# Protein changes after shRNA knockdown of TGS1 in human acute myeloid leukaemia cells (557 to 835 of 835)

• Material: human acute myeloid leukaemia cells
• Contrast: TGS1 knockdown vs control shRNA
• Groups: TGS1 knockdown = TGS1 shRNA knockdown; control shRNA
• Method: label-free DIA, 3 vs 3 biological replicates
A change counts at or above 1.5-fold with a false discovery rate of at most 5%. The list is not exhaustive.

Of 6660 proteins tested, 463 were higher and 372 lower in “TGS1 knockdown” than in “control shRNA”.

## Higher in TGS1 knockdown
gene name	description	fold	replicates agreeing
SSH2	Protein phosphatase Slingshot homolog 2	1.7×	2/2
MYO1B	Unconventional myosin-Ib	1.7×	3/3
ECE1	Endothelin-converting enzyme 1	1.6×	3/3
MAST3	Microtubule-associated serine/threonine-protein kinase 3	1.6×	3/3
FZD2	Frizzled-2	1.6×	3/3
SLC8A1	Sodium/calcium exchanger 1	1.6×	3/3
RIOK3	Serine/threonine-protein kinase RIO3	1.6×	3/3
RPL23	Large ribosomal subunit protein uL14	1.6×	3/3
BTN2A1	Butyrophilin subfamily 2 member A1	1.6×	3/3
TBCEL	Tubulin-specific chaperone cofactor E-like protein	1.6×	3/3
PPP1R13L	RelA-associated inhibitor	1.6×	3/3
MMP14	Matrix metalloproteinase-14	1.6×	3/3
EVI2B	Protein EVI2B	1.6×	3/3
CENPE	Centromere-associated protein E	1.6×	3/3
CCND3	G1/S-specific cyclin-D3	1.6×	3/3
MYO18A	Unconventional myosin-XVIIIa	1.6×	3/3
AGRN	Agrin	1.6×	3/3
CENPV	Centromere protein V	1.6×	3/3
RUFY3	Protein RUFY3	1.6×	3/3
ZNF318	Zinc finger protein 318	1.6×	3/3
ANKH	Mineralization regulator ANKH	1.6×	3/3
MYO1F	Unconventional myosin-If	1.6×	3/3
PDAP1	28 kDa heat- and acid-stable phosphoprotein	1.6×	3/3
CRYL1	Lambda-crystallin homolog	1.6×	3/3
TLE3	Transducin-like enhancer protein 3	1.6×	3/3
VAV3	Guanine nucleotide exchange factor VAV3	1.6×	3/3
CMAS	N-acylneuraminate cytidylyltransferase	1.6×	3/3
DOCK7	Dedicator of cytokinesis protein 7	1.6×	3/3
TUT7	Terminal uridylyltransferase 7	1.6×	3/3
CASP10	Caspase-10	1.6×	3/3
HECTD1	E3 ubiquitin-protein ligase HECTD1	1.6×	3/3
KATNAL1	Katanin p60 ATPase-containing subunit A-like 1	1.6×	3/3
CDC42BPB	Serine/threonine-protein kinase MRCK beta	1.6×	3/3
MYO1E	Unconventional myosin-Ie	1.6×	3/3
HECTD4	Probable E3 ubiquitin-protein ligase HECTD4	1.6×	3/3
HIP1	Huntingtin-interacting protein 1	1.6×	3/3
SECISBP2L	Selenocysteine insertion sequence-binding protein 2-like	1.6×	3/3
WIPF2	WAS/WASL-interacting protein family member 2	1.6×	3/3
ACOT11	Acyl-coenzyme A thioesterase 11	1.6×	3/3
CYBRD1	Plasma membrane ascorbate-dependent reductase CYBRD1	1.6×	3/3
RIGI	Antiviral innate immune response receptor RIG-I	1.6×	3/3
SORBS3	Vinexin	1.6×	3/3
ZER1	Protein zer-1 homolog	1.6×	3/3
SMCHD1	Structural maintenance of chromosomes flexible hinge domain-containing protein 1	1.6×	3/3
GTPBP6	Putative GTP-binding protein 6	1.6×	3/3
ARL8A/ARL8B	ADP-ribosylation factor-like protein 8A	1.6×	3/3
MLF2	Myeloid leukemia factor 2	1.6×	3/3
NCF1	Neutrophil cytosol factor 1	1.6×	3/3
SASH3	SAM and SH3 domain-containing protein 3	1.6×	3/3
FMR1	Fragile X messenger ribonucleoprotein 1	1.6×	3/3
PLAUR	Urokinase plasminogen activator surface receptor	1.6×	3/3
FHL1	Four and a half LIM domains protein 1	1.6×	3/3
VSIR	V-type immunoglobulin domain-containing suppressor of T-cell activation	1.6×	3/3
CDK5	Cyclin-dependent kinase 5	1.6×	3/3
FMNL2	Formin-like protein 2	1.6×	3/3
SIGLEC1	Sialoadhesin	1.6×	3/3
VCF1	Protein VCF1	1.6×	3/3
HSD17B7	3-keto-steroid reductase/17-beta-hydroxysteroid dehydrogenase 7	1.6×	3/3
ATAT1	Alpha-tubulin N-acetyltransferase 1	1.6×	3/3
BNIP3	BCL2/adenovirus E1B 19 kDa protein-interacting protein 3	1.6×	3/3
KANK2	KN motif and ankyrin repeat domain-containing protein 2	1.6×	3/3
CYRIA	CYFIP-related Rac1 interactor A	1.6×	3/3
PRKD2	Serine/threonine-protein kinase D2	1.6×	3/3
LTN1	E3 ubiquitin-protein ligase listerin	1.6×	3/3
DYNC1H1	Cytoplasmic dynein 1 heavy chain 1	1.6×	3/3
DUSP12	Dual specificity protein phosphatase 12	1.6×	3/3
BICRA	BRD4-interacting chromatin-remodeling complex-associated protein	1.6×	3/3
ZKSCAN1	Zinc finger protein with KRAB and SCAN domains 1	1.6×	3/3
DHTKD1	2-oxoadipate dehydrogenase complex component E1	1.6×	3/3
XAF1	XIAP-associated factor 1	1.6×	3/3
JAK1	Tyrosine-protein kinase JAK1	1.6×	3/3
PIK3R5	Phosphoinositide 3-kinase regulatory subunit 5	1.6×	3/3
RABGAP1	Rab GTPase-activating protein 1	1.6×	3/3
SMARCAL1	SWI/SNF-related matrix-associated actin-dependent regulator of chromatin subfamily A-like protein 1	1.6×	3/3
PAPSS2	Bifunctional 3'-phosphoadenosine 5'-phosphosulfate synthase 2	1.6×	3/3
ARL8B	ADP-ribosylation factor-like protein 8B	1.6×	3/3
BCAS3	BCAS3 microtubule associated cell migration factor	1.6×	3/3
KIFC1	Kinesin-like protein KIFC1	1.6×	3/3
HERC4	Probable E3 ubiquitin-protein ligase HERC4	1.6×	3/3
DCAKD	Dephospho-CoA kinase domain-containing protein	1.6×	3/3
VAMP3	Vesicle-associated membrane protein 3	1.6×	3/3
RCN1	Reticulocalbin-1	1.6×	3/3
HUWE1	E3 ubiquitin-protein ligase HUWE1	1.6×	3/3
PARP14	Protein mono-ADP-ribosyltransferase PARP14	1.6×	3/3
ADCK5	Uncharacterized aarF domain-containing protein kinase 5	1.6×	3/3
RHPN2	Rhophilin-2	1.6×	3/3
CD9	CD9 antigen	1.5×	3/3
SORD	Sorbitol dehydrogenase	1.5×	3/3
STBD1	Starch-binding domain-containing protein 1	1.5×	3/3
HERC5	E3 ISG15--protein ligase HERC5	1.5×	3/3
NOTCH1	Neurogenic locus notch homolog protein 1	1.5×	3/3
FMNL3/FMNL2	Formin-like protein 3	1.5×	3/3
ANKRD46	Ankyrin repeat domain-containing protein 46	1.5×	3/3
INPP5B	Type II inositol 1,4,5-trisphosphate 5-phosphatase	1.5×	3/3
KLF13	Krueppel-like factor 13	1.5×	3/3
TBC1D12	TBC1 domain family member 12	1.5×	3/3
RAB27A	Ras-related protein Rab-27A	1.5×	3/3
NMD3	60S ribosomal export protein NMD3	1.5×	3/3
GBP4	Guanylate-binding protein 4	1.5×	3/3
ANKRD44	Serine/threonine-protein phosphatase 6 regulatory ankyrin repeat subunit B	1.5×	3/3
LGALS3	Galectin-3	1.5×	3/3
TAMM41	Phosphatidate cytidylyltransferase, mitochondrial	1.5×	3/3
TOX4	TOX high mobility group box family member 4	1.5×	3/3
HABP4	Intracellular hyaluronan-binding protein 4	1.5×	3/3
VRK3	Serine/threonine-protein kinase VRK3	1.5×	3/3
HPSE	Heparanase	1.5×	3/3
MYO1C	Unconventional myosin-Ic	1.5×	3/3
FAM76B	Protein FAM76B	1.5×	3/3
FLYWCH2	FLYWCH family member 2	1.5×	3/3
TMCC1	Transmembrane and coiled-coil domains protein 1	1.5×	3/3
HJURP	Holliday junction recognition protein	1.5×	3/3
RAB28	Ras-related protein Rab-28	1.5×	3/3
USP28	Ubiquitin carboxyl-terminal hydrolase 28	1.5×	3/3
MTFR1	Mitochondrial fission regulator 1	1.5×	3/3
STAT5B	Signal transducer and activator of transcription 5B	1.5×	3/3
TRADD	Tumor necrosis factor receptor type 1-associated DEATH domain protein	1.5×	3/3
SPI1	Transcription factor PU.1	1.5×	3/3
FBRS	Probable fibrosin-1	1.5×	3/3
VAV2	Guanine nucleotide exchange factor VAV2	1.5×	3/3
PEX5	Peroxisomal targeting signal 1 receptor	1.5×	3/3
PTK7	Inactive tyrosine-protein kinase 7	1.5×	3/3
IRF5	Interferon regulatory factor 5	1.5×	3/3
TFPT	TCF3 fusion partner	1.5×	3/3
DAGLB	Diacylglycerol lipase-beta	1.5×	3/3
RHEB	GTP-binding protein Rheb	1.5×	3/3
ADPRH	ADP-ribosylhydrolase ARH1	1.5×	3/3
MKRN1	E3 ubiquitin-protein ligase makorin-1	1.5×	3/3
EPHB3	Ephrin type-B receptor 3	1.5×	3/3
USP24	Ubiquitin carboxyl-terminal hydrolase 24	1.5×	3/3
GPAT4	Glycerol-3-phosphate acyltransferase 4	1.5×	3/3
NIBAN2	Protein Niban 2	1.5×	3/3
ARL6IP1	ADP-ribosylation factor-like protein 6-interacting protein 1	1.5×	3/3
CNOT11	CCR4-NOT transcription complex subunit 11	1.5×	3/3
CD40	Tumor necrosis factor receptor superfamily member 5	1.5×	3/3
AGO3	Protein argonaute-3	1.5×	3/3
FAM234B	Protein FAM234B	1.5×	3/3
CRBN	Protein cereblon	1.5×	3/3
TPD52L2	Tumor protein D54	1.5×	3/3
PFKM	ATP-dependent 6-phosphofructokinase, muscle type	1.5×	3/3
FNDC3B	Fibronectin type III domain-containing protein 3B	1.5×	3/3
ARHGAP12	Rho GTPase-activating protein 12	1.5×	3/3
EVL	Ena/VASP-like protein	1.5×	3/3
SMIM13	Small integral membrane protein 13	1.5×	3/3
RNF213	E3 ubiquitin-protein ligase RNF213	1.5×	3/3
BAIAP2	BAR/IMD domain-containing adapter protein 2	1.5×	3/3
PLPPR3	Phospholipid phosphatase-related protein type 3	1.5×	3/3
CCDC92	Coiled-coil domain-containing protein 92	1.5×	3/3
BTAF1	TATA-binding protein-associated factor 172	1.5×	3/3
BAG3	BAG family molecular chaperone regulator 3	1.5×	3/3
DYNC1LI1	Cytoplasmic dynein 1 light intermediate chain 1	1.5×	3/3
XPA	DNA repair protein complementing XP-A cells	1.5×	3/3
LPCAT4	Lysophospholipid acyltransferase LPCAT4	1.5×	3/3
GNA15	Guanine nucleotide-binding protein subunit alpha-15	1.5×	3/3
EDF1	Endothelial differentiation-related factor 1	1.5×	3/3
RAB11FIP1	Rab11 family-interacting protein 1	1.5×	3/3
PHLDB1	Pleckstrin homology-like domain family B member 1	1.5×	3/3
EEIG2	EEIG family member 2	1.5×	3/3

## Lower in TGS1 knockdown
gene name	name	fold	replicates agreeing
HTATIP2	Protein HTATIP2	1.6×	3/3
PHB2	Prohibitin-2	1.6×	3/3
H6PD	GDH/6PGL endoplasmic bifunctional protein	1.6×	3/3
TSPO	Translocator protein	1.6×	3/3
MAPDA	N6-Methyl-AMP deaminase	1.6×	3/3
MRPL55	Large ribosomal subunit protein mL55	1.6×	3/3
CCDC88B	Coiled-coil domain-containing protein 88B	1.6×	3/3
MRPL23	Large ribosomal subunit protein uL23m	1.6×	3/3
TIMM29	Mitochondrial import inner membrane translocase subunit Tim29	1.6×	3/3
TDRD7	Tudor domain-containing protein 7	1.6×	3/3
SRFBP1	Serum response factor-binding protein 1	1.6×	3/3
ROCK2	Rho-associated protein kinase 2	1.6×	3/3
FTL	Ferritin light chain	1.6×	3/3
MIEF1	Mitochondrial dynamics protein MIEF1	1.6×	3/3
LAMTOR3	Ragulator complex protein LAMTOR3	1.6×	3/3
PPIB	Peptidyl-prolyl cis-trans isomerase B	1.6×	3/3
ATP6V0D1	V-type proton ATPase subunit d 1	1.6×	3/3
NDUFAF5	Arginine-hydroxylase NDUFAF5, mitochondrial	1.6×	3/3
MRPL13	Large ribosomal subunit protein uL13m	1.6×	3/3
CREG1	Protein CREG1	1.6×	3/3
OSBPL1A	Oxysterol-binding protein-related protein 1	1.6×	3/3
NUP210	Nuclear pore membrane glycoprotein 210	1.6×	3/3
NDUFB8	NADH dehydrogenase [ubiquinone] 1 beta subcomplex subunit 8, mitochondrial	1.6×	3/3
PTRH1	Peptidyl-tRNA hydrolase	1.6×	3/3
DCTD	Deoxycytidylate deaminase	1.6×	3/3
MTR	Methionine synthase	1.6×	3/3
MRPL41	Large ribosomal subunit protein mL41	1.6×	3/3
GUSB	Beta-glucuronidase	1.6×	3/3
QTRT1	Queuine tRNA-ribosyltransferase catalytic subunit 1	1.6×	3/3
NAGLU	Alpha-N-acetylglucosaminidase	1.6×	3/3
HSPD1	60 kDa heat shock protein, mitochondrial	1.6×	3/3
BTF3L4	Transcription factor BTF3 homolog 4	1.6×	3/3
RNASE2	Non-secretory ribonuclease	1.6×	3/3
ADA	Adenosine deaminase	1.6×	3/3
D2HGDH	D-2-hydroxyglutarate dehydrogenase, mitochondrial	1.6×	3/3
ANAPC7	Anaphase-promoting complex subunit 7	1.6×	3/3
SCPEP1	Retinoid-inducible serine carboxypeptidase	1.6×	3/3
MRPL3	Large ribosomal subunit protein uL3m	1.6×	3/3
CBR4	3-oxoacyl-[acyl-carrier-protein] reductase	1.6×	3/3
RSF1	Remodeling and spacing factor 1	1.6×	3/3
GNG7	Guanine nucleotide-binding protein G(I)/G(S)/G(O) subunit gamma-7	1.6×	3/3
KGD4	Alpha-ketoglutarate dehydrogenase component 4	1.6×	3/3
LCMT1	Leucine carboxyl methyltransferase 1	1.6×	3/3
B4GALT7	Beta-1,4-galactosyltransferase 7	1.6×	3/3
ZFAND5	AN1-type zinc finger protein 5	1.6×	3/3
CFD	Complement factor D	1.6×	3/3
ROCK1	Rho-associated protein kinase 1	1.6×	3/3
NADK2	NAD kinase 2, mitochondrial	1.5×	3/3
MRPL19	Large ribosomal subunit protein bL19m	1.5×	3/3
CIB1	Calcium and integrin-binding protein 1	1.5×	3/3
ST13	Hsc70-interacting protein	1.5×	3/3
DPP4	Dipeptidyl peptidase 4	1.5×	3/3
UQCRC1	Cytochrome b-c1 complex subunit 1, mitochondrial	1.5×	3/3
SERPINB10	Serpin B10	1.5×	3/3
RPUSD2	Pseudouridylate synthase RPUSD2	1.5×	3/3
SZRD1	SUZ RNA-binding domain-containing	1.5×	3/3
NCOA5	Nuclear receptor coactivator 5	1.5×	3/3
HPRT1	Hypoxanthine-guanine phosphoribosyltransferase	1.5×	3/3
RPL22L1	Ribosomal protein eL22-like	1.5×	3/3
GALNT1	Polypeptide N-acetylgalactosaminyltransferase 1	1.5×	3/3
MAN2B1	Lysosomal alpha-mannosidase	1.5×	3/3
HSPH1	Heat shock protein 105 kDa	1.5×	3/3
RNASEH1	Ribonuclease H1	1.5×	3/3
RBMXL1	RNA binding motif protein, X-linked-like-1	1.5×	3/3
NFS1	Cysteine desulfurase	1.5×	3/3
SRP9	Signal recognition particle 9 kDa protein	1.5×	3/3
API5	Apoptosis inhibitor 5	1.5×	3/3
DBNL	Drebrin-like protein	1.5×	3/3
MARS2	Methionine--tRNA ligase, mitochondrial	1.5×	3/3
ZFAND1	AN1-type zinc finger protein 1	1.5×	3/3
FKBP14	Peptidyl-prolyl cis-trans isomerase FKBP14	1.5×	3/3
ETHE1	Persulfide dioxygenase ETHE1, mitochondrial	1.5×	3/3
JADE2	E3 ubiquitin-protein ligase Jade-2	1.5×	3/3
PHACTR3	Phosphatase and actin regulator 3	1.5×	3/3
CHCHD7	Coiled-coil-helix-coiled-coil-helix domain-containing protein 7	1.5×	3/3
NDUFB9	NADH dehydrogenase [ubiquinone] 1 beta subcomplex subunit 9	1.5×	3/3
RWDD2B	RWD domain-containing protein 2B	1.5×	3/3
AMZ2	Archaemetzincin-2	1.5×	3/3
PLP1	Myelin proteolipid protein	1.5×	3/3
TCEA1	Transcription elongation factor A protein 1	1.5×	3/3
NME3	Nucleoside diphosphate kinase 3	1.5×	3/3
LYRM4	LYR motif-containing protein 4	1.5×	3/3
CYBC1	Cytochrome b-245 chaperone 1	1.5×	3/3
AGTRAP	Type-1 angiotensin II receptor-associated protein	1.5×	3/3
SFXN1	Sideroflexin-1	1.5×	3/3
CBX3	Chromobox protein homolog 3	1.5×	3/3
MECR	Enoyl-[acyl-carrier-protein] reductase, mitochondrial	1.5×	3/3
DUS2	tRNA-dihydrouridine(20) synthase [NAD(P)+]-like	1.5×	3/3
TLK2	Serine/threonine-protein kinase tousled-like 2	1.5×	3/3
CACTIN	Splicing factor Cactin	1.5×	3/3
AKR7A2	Aflatoxin B1 aldehyde reductase member 2	1.5×	3/3
TTC33	Tetratricopeptide repeat protein 33	1.5×	3/3
SCLY	Selenocysteine lyase	1.5×	3/3
EEA1	Early endosome antigen 1	1.5×	3/3
CDC27	Cell division cycle protein 27 homolog	1.5×	3/3
TOM1L1	TOM1-like protein 1	1.5×	3/3
METTL5	rRNA N(6)-adenosine-methyltransferase METTL5	1.5×	3/3
BICD2	Protein bicaudal D homolog 2	1.5×	3/3
OXSM	3-oxoacyl-[acyl-carrier-protein] synthase, mitochondrial	1.5×	3/3
FIS1	Mitochondrial fission 1 protein	1.5×	3/3
CBX5	Chromobox protein homolog 5	1.5×	3/3
COX5A	Cytochrome c oxidase subunit 5A, mitochondrial	1.5×	3/3
CDKN2C	Cyclin-dependent kinase 4 inhibitor C	1.5×	3/3
AMPD3	AMP deaminase 3	1.5×	3/3
UQCRC2	Cytochrome b-c1 complex subunit 2, mitochondrial	1.5×	3/3
UHRF1	E3 ubiquitin-protein ligase UHRF1	1.5×	3/3
ARID4B	AT-rich interactive domain-containing protein 4B	1.5×	3/3
MEMO1	Protein MEMO1	1.5×	3/3
PSME3	Proteasome activator complex subunit 3	1.5×	3/3
SERPINB8	Serpin B8	1.5×	3/3
GLG1	Golgi apparatus protein 1	1.5×	3/3
MRPL32	Large ribosomal subunit protein bL32m	1.5×	3/3
TIMM13	Mitochondrial import inner membrane translocase subunit Tim13	1.5×	3/3
CCDC134	Coiled-coil domain-containing protein 134	1.5×	3/3
MRPL33	Large ribosomal subunit protein bL33m	1.5×	3/3
PGAP4	GPI-N-acetylgalactosamine transferase PGAP4	1.5×	3/3
CUSTOS	Protein CUSTOS	1.5×	3/3
LRRC8D	Volume-regulated anion channel subunit LRRC8D	1.5×	3/3
WDR18	WD repeat-containing protein 18	1.5×	3/3
GINS1	DNA replication complex GINS protein PSF1	1.5×	3/3
INPP5F	Phosphatidylinositide phosphatase SAC2	1.5×	3/3
TM9SF2	Transmembrane 9 superfamily member 2	1.5×	3/3